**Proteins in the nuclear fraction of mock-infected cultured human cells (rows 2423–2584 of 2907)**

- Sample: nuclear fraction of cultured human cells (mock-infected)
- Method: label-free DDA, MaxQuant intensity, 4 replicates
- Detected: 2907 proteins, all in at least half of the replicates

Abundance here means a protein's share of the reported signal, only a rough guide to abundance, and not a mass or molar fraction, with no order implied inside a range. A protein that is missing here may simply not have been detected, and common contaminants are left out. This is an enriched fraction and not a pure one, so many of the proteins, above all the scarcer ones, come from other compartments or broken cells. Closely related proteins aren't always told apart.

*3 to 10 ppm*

| symbol | usual location |
| --- | --- |
| AAR2 |  |
| AARS2 | mitochondrion |
| AASS | mitochondrion |
| ADISSP | secreted |
| AGO2 | cytoplasm and p-body |
| AIF1L | cytoplasm and cytoskeleton |
| ANAPC5 | nucleus and cytoplasm |
| AP3M1 | Golgi and cytoplasmic vesicle membrane |
| APEH | cytoplasm |
| ARF5 | Golgi and cytoplasm |
| ARPP19 | cytoplasm |
| ASS1 | cytoplasm and cytosol |
| ATP1B1 | cell membrane and apical cell membrane |
| ATP5F1EP2/ATP5F1E | mitochondrion |
| ATP5PF | mitochondrion |
| ATP6V1D | membrane and cytoplasmic vesicle |
| BABAM1 | cytoplasm and nucleus |
| BRCC3 | nucleus and cytoplasm |
| BTBD2/BTBD1 | cytoplasm |
| C5orf22 |  |
| CDK5RAP3 | endoplasmic reticulum and cytoplasm |
| CENPH | nucleus and chromosome |
| CFDP1 | chromosome and centromere |
| CLK3 | nucleus and cytoplasm |
| CNOT2 | cytoplasm and nucleus |
| COPG1 | cytoplasm and Golgi |
| CRYZ | cytoplasm |
| CYFIP2 | cytoplasm and nucleus |
| CZIB |  |
| DCUN1D5 | nucleus and cytoplasm |
| DFFA | cytoplasm |
| DYNLRB1/DYNLRB2 | cytoplasm and cytoskeleton |
| EIF2B2 | cytoplasm and cytosol |
| ELP3 | cytoplasm and nucleus |
| EPHX1 | microsome membrane and endoplasmic reticulum |
| ERGIC1 | endoplasmic reticulum and Golgi |
| FAHD1 | mitochondrion and cytoplasm |
| FAR1 | peroxisome |
| FKBP11 | membrane |
| GABARAPL2 | cytoplasmic vesicle and autophagosome |
| GGH | secreted and extracellular space |
| GINS1 | nucleus and chromosome |
| GPATCH8 |  |
| GPD2 | mitochondrion |
| GSK3A |  |
| GTF2H4 | nucleus |
| HIRIP3 | nucleus |
| HSP90AB4P | cytoplasm |
| HSPBP1 |  |
| IBA57 | mitochondrion |
| IDH2 | mitochondrion |
| IDI1 | peroxisome |
| IGBP1 | cytoplasm |
| IKBIP | endoplasmic reticulum |
| INF2 | cytoplasm and perinuclear region |
| INO80 | cytoplasm and nucleus |
| IPO8 | cytoplasm and nucleus |
| ISYNA1 | cytoplasm |
| IVD | mitochondrion |
| JMJD6 | nucleus and nucleoplasm |
| KIF11 | cytoplasm and cytoskeleton |
| KIFC1 | nucleus and cytoplasm |
| KLC2 | cytoplasm and cytoskeleton |
| LAMP1 | lysosome and endosome membrane |
| LASP1 | cytoplasm and cell cortex |
| LLGL1 | early endosome membrane and Golgi |
| LRRC41 |  |
| LRRFIP2 |  |
| LTV1 | cytoplasm |
| LYRM7 | mitochondrion |
| MAGT1 | cell membrane and endoplasmic reticulum |
| MAP7D1 | cytoplasm and cytoskeleton |
| MAT2B |  |
| ME2 | mitochondrion |
| MESD | endoplasmic reticulum |
| METTL3 | nucleus and cytoplasm |
| MIEN1 | cytoplasm and cytosol |
| MPP1 | cell membrane and cell projection |
| MRPL17 | mitochondrion |
| MRPL18 | mitochondrion |
| MRPL38 | mitochondrion |
| MRPL41 | mitochondrion |
| MRPL43 | mitochondrion |
| MRRF | mitochondrion |
| MTAP | cytoplasm and nucleus |
| MYH14 |  |
| NCKAP1 | cell membrane and cell projection |
| NELFB | nucleus |
| NEPRO | nucleus and nucleolus |
| NEXN | cytoplasm and cytoskeleton |
| NFXL1 | membrane |
| NHERF1 | cytoplasm and apical cell membrane |
| ORC5 | nucleus and chromosome |
| PAK4 | cytoplasm |
| PAPOLA | cytoplasm and nucleus |
| PDCD10 | cytoplasm and Golgi |
| PDIA5 | endoplasmic reticulum |
| PGRMC2 | membrane and nucleus |
| PIP4K2C | endoplasmic reticulum and cytoplasm |
| POFUT1 | endoplasmic reticulum |
| POU2F1/POU2F2/POU2F3 | nucleus |
| PPP1R7 | nucleus |
| PPP6C | mitochondrion and cytoplasm |
| PSMD9 |  |
| PSMG1 | cytoplasm and endoplasmic reticulum |
| PTDSS1 | endoplasmic reticulum |
| PTP4A2/PTP4A1 | cell membrane and early endosome |
| PTPN13 | cytoplasm and cytoskeleton |
| PTPN9 | cytoplasm |
| QNG1 |  |
| RAB8A | cell membrane and Golgi |
| RAD51C | nucleus and cytoplasm |
| RASAL2 |  |
| RER1 | Golgi |
| RPP38 | nucleus and nucleolus |
| RPS6KA3 | nucleus and cytoplasm |
| RTN3 | endoplasmic reticulum and Golgi |
| SAMHD1 | nucleus and chromosome |
| SAR1B | endoplasmic reticulum and Golgi |
| SCD | endoplasmic reticulum |
| SCML1 | nucleus |
| SDF2 | secreted |
| SEC11A | endoplasmic reticulum |
| SEC23A | cytoplasmic vesicle and copii-coated vesicle membrane |
| SLC25A24 | mitochondrion |
| SMAD2/SMAD3/SMAD9 | cytoplasm and nucleus |
| SSU72 | nucleus and cytoplasm |
| STK4 | cytoplasm and nucleus |
| STRN3 | cytoplasm and membrane |
| SUCLG1 | mitochondrion |
| SYPL1 | cytoplasmic vesicle membrane and melanosome |
| TACC1 | cytoplasm and nucleus |
| TARBP2 | cytoplasm and perinuclear region |
| TCAF1 | cell membrane |
| TELO2 | cytoplasm and membrane |
| THYN1 | nucleus |
| TIMELESS | nucleus and chromosome |
| TLE3 | nucleus |
| TM9SF4 | membrane and Golgi |
| TMEM33 | endoplasmic reticulum and melanosome |
| TP53BP2 | cytoplasm and perinuclear region |
| TXNDC12 | endoplasmic reticulum |
| UBA3 |  |
| UBE2M |  |
| UBE2T | nucleus |
| UBR5 | nucleus and cytoplasm |
| UBXN1 | cytoplasm |
| UBXN7 | nucleus |
| UFD1 | nucleus and cytoplasm |
| UFM1 | nucleus and cytoplasm |
| USP15 | cytoplasm and nucleus |
| WASHC2A/WASHC2C | early endosome membrane and cell membrane |
| WBP2 | cytoplasm and nucleus |
| WDR11 | cytoplasm and cytoskeleton |
| YTHDF3 | cytoplasm and cytosol |
| ZFP91 | nucleus |
| ZNHIT6 |  |

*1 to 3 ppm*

| gene name | usual location |
| --- | --- |
| MCCC2 | mitochondrion |
| PURB | nucleus |
| TXNL4A | nucleus |
| VMA21 | endoplasmic reticulum and cytoplasmic vesicle |
| XPO7 | cytoplasm and nucleus |